== Fatty acids, oxylipins and bile acids in human stool ex vivo cultures at inoculation ==

Frozen stool from healthy human donors was homogenized and diluted to 6% in a rich defined medium containing sugars, amino acids, nucleotides, vitamins, minerals and heme. Cultures were sampled right after inoculation. A panel of fatty acids, hydroxy and dicarboxylic acids, oxylipins and bile acids was measured by reversed-phase LC-MS in negative mode. At this point the material is mostly diluted stool plus medium, so it reflects the donors' faecal metabolites more than anything the microbes made in culture.

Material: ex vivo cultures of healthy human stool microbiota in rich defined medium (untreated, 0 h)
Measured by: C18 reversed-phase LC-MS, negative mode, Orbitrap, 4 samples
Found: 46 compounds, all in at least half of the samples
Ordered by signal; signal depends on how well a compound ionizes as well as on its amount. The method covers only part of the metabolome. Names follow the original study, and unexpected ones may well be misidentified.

Stearic acid
Palmitic acid
Oleic acid
Deoxycholic acid
Dodecanedioic acid
2-Hydroxyoleic acid
2-Hydroxypalmitic acid
Arachidic acid
Myristic acid
3-Oxooctadecanoic acid
2-Hydroxystearic acid
Eicosenoic acid
Pentadecanoic acid
Palmitoleic acid
13-HODE
Nonadecanoic acid
Lauric acid
Margaric acid
Azelaic acid
FA 17:1
Ribothymidine
Phenyllactic acid
12,13-DiHOME
5-HETE
Caprylic acid
9,10-DiHOME
Palmitoylethanolamide
Levulinic acid
9-cis-Retinoic acid
Hexadecanedioic acid
Tetradecanedioic acid
Undecanedioic acid
2-Hydroxymyristic acid
Chenodeoxycholic acid
Sebacic acid
17-Methyloctadecanoic acid
Capric acid
Phytanic acid
11-Methyllauric acid
Adrenic acid
Tridecylic acid
Eicosanedioic acid
13-HpODE
Saccharin
3-Hydroxydecanoic acid
3-Hydroxyoctanoic acid

Long-chain saturated and monounsaturated fatty acids (stearic, palmitic and oleic acid) lead the list. Deoxycholic acid, a secondary bile acid that gut bacteria make from host cholic acid, ranks far above chenodeoxycholic acid. Low-ranking compounds such as saccharin, gingerol and carboxyibuprofen, an ibuprofen metabolite, most likely come from the donors' diet and medication.